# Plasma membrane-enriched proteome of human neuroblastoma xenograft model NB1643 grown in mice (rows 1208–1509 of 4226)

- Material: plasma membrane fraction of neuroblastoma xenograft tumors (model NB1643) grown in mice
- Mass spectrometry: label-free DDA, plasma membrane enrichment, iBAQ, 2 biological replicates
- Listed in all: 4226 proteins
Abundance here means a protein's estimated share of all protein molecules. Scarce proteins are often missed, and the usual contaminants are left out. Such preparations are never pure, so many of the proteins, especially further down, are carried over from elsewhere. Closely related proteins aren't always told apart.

1208. TMEM192 [Q8IY95] [81 ppm]
1209. HSPA13 [P48723] [80 ppm]
1210. PSMD4 [P55036] [80 ppm]
1211. PGLS [O95336] [80 ppm]
1212. SLC38A1 [Q9H2H9] [80 ppm]
1213. PRUNE1 [Q86TP1] [80 ppm]
1214. CAP1 [Q01518] [80 ppm]
1215. UBE2K [P61086] [80 ppm]
1216. LPCAT1 [Q8NF37] [80 ppm]
1217. ABHD17B [Q5VST6] [79 ppm]
1218. ADSS2 [P30520] [79 ppm]
1219. USO1 [O60763] [79 ppm]
1220. IGSF3 [O75054] [79 ppm]
1221. MTAP [Q13126] [79 ppm]
1222. C2CD5 [Q86YS7] [78 ppm]
1223. PRMT1 [Q99873] [78 ppm]
1224. COPS3 [Q9UNS2] [78 ppm]
1225. ENOPH1 [Q9UHY7] [78 ppm]
1226. SMAP [O00193] [78 ppm]
1227. HUWE1 [Q7Z6Z7] [78 ppm]
1228. PRKDC [P78527] [77 ppm]
1229. HNRNPAB [Q99729] [77 ppm]
1230. MAP2K6 [P52564] [77 ppm]
1231. DYNC1LI1 [Q9Y6G9] [77 ppm]
1232. NDUFS6 [O75380] [77 ppm]
1233. FIBP [O43427] [77 ppm]
1234. PAK2 [Q13177] [77 ppm]
1235. RNF5 [Q99942] [77 ppm]
1236. TALDO1 [P37837] [77 ppm]
1237. PRNP [P04156] [77 ppm]
1238. ERO1A [Q96HE7] [76 ppm]
1239. ITGA1 [P56199] [76 ppm]
1240. DNAJA2 [O60884] [76 ppm]
1241. CYRIB [Q9NUQ9] [76 ppm]
1242. LMAN2L [Q9H0V9] [76 ppm]
1243. COPZ1 [P61923] [76 ppm]
1244. DDX3X [O00571] [76 ppm]
1245. TMEM208 [Q9BTX3] [76 ppm]
1246. RAB8B [Q92930] [76 ppm]
1247. BCAT1 [P54687] [76 ppm]
1248. TIMM17B [O60830] [76 ppm]
1249. TIMM50 [Q3ZCQ8] [76 ppm]
1250. PFAS [O15067] [75 ppm]
1251. NPDC1 [Q9NQX5] [75 ppm]
1252. GTF2I [P78347] [75 ppm]
1253. REEP2 [Q9BRK0] [75 ppm]
1254. MT-ND1 [P03886] [75 ppm]
1255. BET1L [Q9NYM9] [75 ppm]
1256. BCL2 [P10415] [75 ppm]
1257. TFAM [Q00059] [75 ppm]
1258. ATP11A [P98196] [75 ppm]
1259. GSTM1/GSTM4 [P09488] [75 ppm]
1260. UCHL5 [Q9Y5K5] [75 ppm]
1261. DIAPH1 [O60610] [74 ppm]
1262. FYN [P06241] [74 ppm]
1263. COPB2 [P35606] [74 ppm]
1264. CAMK2D [Q13557] [74 ppm]
1265. PRKACB [P22694] [74 ppm]
1266. BTF3 [P20290] [74 ppm]
1267. RPA2 [P15927] [74 ppm]
1268. DCLK1 [O15075] [74 ppm]
1269. RAB9B [Q9NP90] [74 ppm]
1270. MACROH2A2 [Q9P0M6] [73 ppm]
1271. AIMP1 [Q12904] [73 ppm]
1272. CLTB [P09497] [73 ppm]
1273. NCS1 [P62166] [73 ppm]
1274. MOB4 [Q9Y3A3] [73 ppm]
1275. HBD [P02042] [73 ppm, seen in 1 of 2]
1276. TRMT112 [Q9UI30] [73 ppm]
1277. DCLK2 [Q8N568] [72 ppm]
1278. BPNT1 [O95861] [72 ppm]
1279. SLC6A15 [Q9H2J7] [72 ppm]
1280. CD276 [Q5ZPR3] [72 ppm]
1281. MCM3 [P25205] [72 ppm]
1282. MBLAC2 [Q68D91] [72 ppm]
1283. TIMP2 [P16035] [72 ppm]
1284. CAD [P27708] [72 ppm]
1285. RCC2 [Q9P258] [71 ppm]
1286. SLC4A1 [P02730] [71 ppm]
1287. ATP9A [O75110] [71 ppm]
1288. CTPS1 [P17812] [71 ppm]
1289. EIF3M [Q7L2H7] [71 ppm]
1290. QDPR [P09417] [71 ppm]
1291. FAM241B [Q96D05] [71 ppm]
1292. TMEM41B [Q5BJD5] [71 ppm]
1293. AP2M1 [Q96CW1] [71 ppm]
1294. PTPRF [P10586] [70 ppm]
1295. SYNGR2 [O43760] [70 ppm, seen in 1 of 2]
1296. SNX3 [O60493] [70 ppm]
1297. HYAL2 [Q12891] [70 ppm]
1298. ELOVL5 [Q9NYP7] [70 ppm]
1299. COPG1 [Q9Y678] [70 ppm]
1300. HSD17B4 [P51659] [70 ppm]
1301. NUDT21 [O43809] [70 ppm]
1302. SNX2 [O60749] [70 ppm]
1303. PSMD6 [Q15008] [70 ppm]
1304. TIMM8A [O60220] [70 ppm]
1305. NSFL1C [Q9UNZ2] [69 ppm]
1306. EIF3F [O00303] [69 ppm]
1307. XKR7 [Q5GH72] [69 ppm]
1308. SNX4 [O95219] [69 ppm]
1309. ORMDL1 [Q9P0S3] [69 ppm]
1310. NAMPT [P43490] [69 ppm]
1311. NDUFAB1 [O14561] [69 ppm]
1312. SLC25A10 [Q9UBX3] [69 ppm]
1313. IDH1 [O75874] [68 ppm]
1314. DHRS7B [Q6IAN0] [68 ppm]
1315. PDGFRA [P16234] [68 ppm]
1316. ZNF428 [Q96B54] [68 ppm]
1317. PEX11B [O96011] [68 ppm]
1318. IFT25 [Q9Y547] [68 ppm]
1319. ETFB [P38117] [68 ppm]
1320. CRKL [P46109] [67 ppm]
1321. SLC7A6 [Q92536] [67 ppm]
1322. DNM1 [Q05193] [67 ppm]
1323. G6PC3 [Q9BUM1] [67 ppm]
1324. MYL1 [P05976] [67 ppm]
1325. TNFAIP8L2 [Q6P589] [67 ppm, seen in 1 of 2]
1326. SPTLC2 [O15270] [67 ppm]
1327. CCNY [Q8ND76] [67 ppm]
1328. PRPSAP2 [O60256] [67 ppm]
1329. RBM39 [Q14498] [67 ppm]
1330. PTTG1IP [P53801] [67 ppm]
1331. ASAH1 [Q13510] [67 ppm]
1332. CHMP1A [Q9HD42] [66 ppm]
1333. CPNE1 [Q99829] [66 ppm]
1334. PREP [P48147] [66 ppm]
1335. RAB33B [Q9H082] [66 ppm]
1336. PTP4A1 [Q93096] [66 ppm]
1337. ETF1 [P62495] [66 ppm]
1338. UGDH [O60701] [66 ppm]
1339. ARCN1 [P48444] [66 ppm]
1340. TSPAN2 [O60636] [66 ppm]
1341. JAG2 [Q9Y219] [66 ppm]
1342. PGM1 [P36871] [66 ppm]
1343. TMEM119 [Q4V9L6] [65 ppm]
1344. CD99L2 [Q8TCZ2] [65 ppm]
1345. TXNDC17 [Q9BRA2] [65 ppm]
1346. LBR [Q14739] [65 ppm]
1347. CORO1C [Q9ULV4] [65 ppm]
1348. MAGED2 [Q9UNF1] [65 ppm]
1349. UBXN1 [Q04323] [65 ppm]
1350. CLTA [P09496] [65 ppm, seen in 1 of 2]
1351. RAB4A [P20338] [65 ppm]
1352. STRAP [Q9Y3F4] [64 ppm]
1353. SRP54 [P61011] [64 ppm]
1354. PPP1R14B [Q96C90] [64 ppm]
1355. NDUFAF4 [Q9P032] [64 ppm]
1356. EXTL2 [Q9UBQ6] [64 ppm]
1357. NLGN4X [Q8N0W4] [64 ppm]
1358. PRKRA [O75569] [64 ppm]
1359. ORMDL3 [Q8N138] [64 ppm]
1360. GSK3B [P49841] [63 ppm]
1361. RPA1 [P27694] [63 ppm]
1362. CTBP1 [Q13363] [63 ppm]
1363. OGDH [Q02218] [63 ppm]
1364. SELENOI [Q9C0D9] [63 ppm]
1365. SPTLC1 [O15269] [63 ppm]
1366. TNPO1 [Q92973] [63 ppm]
1367. SEC13 [P55735] [63 ppm]
1368. CADM4 [Q8NFZ8] [63 ppm]
1369. ITM2B [Q9Y287] [62 ppm]
1370. AUP1 [Q9Y679] [62 ppm]
1371. KATNAL2 [Q8IYT4] [62 ppm]
1372. LRPPRC [P42704] [62 ppm]
1373. AAAS [Q9NRG9] [62 ppm]
1374. EIF3L [Q9Y262] [62 ppm]
1375. VKORC1L1 [Q8N0U8] [62 ppm]
1376. COPS8 [Q99627] [62 ppm]
1377. MMP15 [P51511] [62 ppm]
1378. SCD [O00767] [62 ppm]
1379. SMS [P52788] [62 ppm]
1380. AARS1 [P49588] [62 ppm]
1381. GPX4 [P36969] [62 ppm]
1382. COPS7B [Q9H9Q2] [62 ppm]
1383. COPG2 [Q9UBF2] [61 ppm]
1384. SEPTIN5 [Q99719] [61 ppm]
1385. RHOT2 [Q8IXI1] [61 ppm]
1386. ENAH [Q8N8S7] [61 ppm]
1387. ATP6V1G2 [O95670] [61 ppm]
1388. CLCN6 [P51797] [61 ppm]
1389. DPP7 [Q9UHL4] [61 ppm]
1390. HSP90AB4P [Q58FF6] [61 ppm]
1391. PDHA1 [P08559] [60 ppm]
1392. PDAP1 [Q13442] [60 ppm]
1393. RHBDD2 [Q6NTF9] [60 ppm]
1394. ANTXR2 [P58335] [60 ppm]
1395. DDB1 [Q16531] [60 ppm]
1396. NDRG4 [Q9ULP0] [60 ppm]
1397. DNAJC13 [O75165] [60 ppm]
1398. EIF2S3 [P41091] [60 ppm]
1399. ERLIN1 [O75477] [60 ppm]
1400. DDX19A [Q9NUU7] [60 ppm]
1401. LSM8 [O95777] [60 ppm]
1402. EIF3B [P55884] [59 ppm]
1403. HSDL1 [Q3SXM5] [59 ppm]
1404. SEC61A1 [P61619] [59 ppm, seen in 1 of 2]
1405. MAVS [Q7Z434] [59 ppm]
1406. SH3GL1 [Q99961] [59 ppm]
1407. PIGU [Q9H490] [59 ppm]
1408. BCL2L13 [Q9BXK5] [59 ppm]
1409. CHRFAM7A/CHRNA7 [Q494W8] [59 ppm]
1410. SAE1 [Q9UBE0] [59 ppm]
1411. ACSL3 [O95573] [59 ppm]
1412. TIMM9 [Q9Y5J7] [59 ppm]
1413. PPIL1 [Q9Y3C6] [58 ppm]
1414. MAP4K4 [O95819] [58 ppm]
1415. SNRNP200 [O75643] [58 ppm]
1416. ASS1 [P00966] [58 ppm]
1417. TBL2 [Q9Y4P3] [58 ppm]
1418. PAM16 [Q9Y3D7] [58 ppm]
1419. GPI [P06744] [58 ppm]
1420. PRRT2 [Q7Z6L0] [58 ppm]
1421. SLC41A3 [Q96GZ6] [58 ppm]
1422. RAB3C [Q96E17] [58 ppm]
1423. ALG9 [Q9H6U8] [58 ppm]
1424. PRMT5 [O14744] [58 ppm]
1425. PSMD3 [O43242] [58 ppm]
1426. SLC39A7 [Q92504] [57 ppm]
1427. ABCE1 [P61221] [57 ppm]
1428. OCC1 [Q8TAD7] [57 ppm]
1429. HAT1 [O14929] [57 ppm]
1430. GRM8 [O00222] [57 ppm]
1431. MFF [Q9GZY8] [57 ppm]
1432. SEC62 [Q99442] [57 ppm]
1433. RPS10/RPS10P5 [P46783] [57 ppm]
1434. FAM234A [Q9H0X4] [57 ppm]
1435. COPA [P53621] [57 ppm]
1436. DTD1 [Q8TEA8] [57 ppm]
1437. LARS1 [Q9P2J5] [56 ppm]
1438. RNH1 [P13489] [56 ppm]
1439. TMX3 [Q96JJ7] [56 ppm]
1440. KIF2A [O00139] [56 ppm]
1441. DCTN5 [Q9BTE1] [56 ppm]
1442. TRIP13 [Q15645] [56 ppm]
1443. PDCD10 [Q9BUL8] [56 ppm]
1444. LRRC40 [Q9H9A6] [56 ppm]
1445. SLC12A2 [P55011] [56 ppm]
1446. PIGK [Q92643] [56 ppm]
1447. TOMM5 [Q8N4H5] [55 ppm, seen in 1 of 2]
1448. DBNL [Q9UJU6] [55 ppm]
1449. SRSF5 [Q13243] [55 ppm]
1450. SSRP1 [Q08945] [55 ppm]
1451. EIF3C/EIF3CL [Q99613] [55 ppm]
1452. WARS1 [P23381] [55 ppm]
1453. PODXL [O00592] [55 ppm]
1454. HLA-DRA/HLA-DQA2 [P01903] [55 ppm]
1455. CKAP5 [Q14008] [55 ppm]
1456. STAM [Q92783] [55 ppm]
1457. FAIM2 [Q9BWQ8] [54 ppm]
1458. LANCL2 [Q9NS86] [54 ppm]
1459. SLC25A22 [Q9H936] [54 ppm]
1460. HINT3 [Q9NQE9] [54 ppm]
1461. DISP2 [A7MBM2] [54 ppm]
1462. MFSD9 [Q8NBP5] [54 ppm]
1463. CLASP2 [O75122] [54 ppm]
1464. EIF3K [Q9UBQ5] [54 ppm]
1465. PSPC1 [Q8WXF1] [54 ppm]
1466. EFNA5 [P52803] [54 ppm]
1467. VIP [P01282] [54 ppm]
1468. HADHB [P55084] [54 ppm]
1469. PPP1CC [P36873] [54 ppm]
1470. CACNB1 [Q02641] [54 ppm]
1471. NPLOC4 [Q8TAT6] [53 ppm]
1472. ACP2 [P11117] [53 ppm]
1473. NCKAP1 [Q9Y2A7] [53 ppm]
1474. PPP1R7 [Q15435] [53 ppm]
1475. MAPK1 [P28482] [53 ppm]
1476. CLIC4 [Q9Y696] [53 ppm]
1477. SLC1A2 [P43004] [53 ppm]
1478. SLC4A7 [Q9Y6M7] [53 ppm]
1479. FKBP9 [O95302] [53 ppm]
1480. FAM3C [Q92520] [53 ppm]
1481. ATP2B2 [Q01814] [53 ppm]
1482. FDFT1 [P37268] [53 ppm]
1483. FAAH [O00519] [52 ppm]
1484. STX7 [O15400] [52 ppm]
1485. DLST [P36957] [52 ppm]
1486. C1orf21 [Q9H246] [52 ppm]
1487. DERL1 [Q9BUN8] [52 ppm]
1488. NDC1 [Q9BTX1] [52 ppm]
1489. YIPF6 [Q96EC8] [52 ppm]
1490. RAP1GDS1 [P52306] [52 ppm]
1491. DUT [P33316] [52 ppm]
1492. SF3B6 [Q9Y3B4] [52 ppm]
1493. EDC4 [Q6P2E9] [52 ppm]
1494. NTMT1 [Q9BV86] [52 ppm]
1495. CBX5 [P45973] [52 ppm]
1496. FMNL2 [Q96PY5] [52 ppm]
1497. FARSB [Q9NSD9] [51 ppm]
1498. FKBP10 [Q96AY3] [51 ppm]
1499. HDHD5 [Q9BXW7] [51 ppm]
1500. PRCP [P42785] [51 ppm]
1501. UBTF [P17480] [51 ppm]
1502. VAMP7 [P51809] [51 ppm]
1503. JPT2 [Q9H910] [51 ppm]
1504. ARMC10 [Q8N2F6] [51 ppm]
1505. MARS1 [P56192] [51 ppm]
1506. TES [Q9UGI8] [51 ppm]
1507. VAT1L [Q9HCJ6] [51 ppm]
1508. HDHD2 [Q9H0R4] [51 ppm]
1509. API5 [Q9BZZ5] [51 ppm]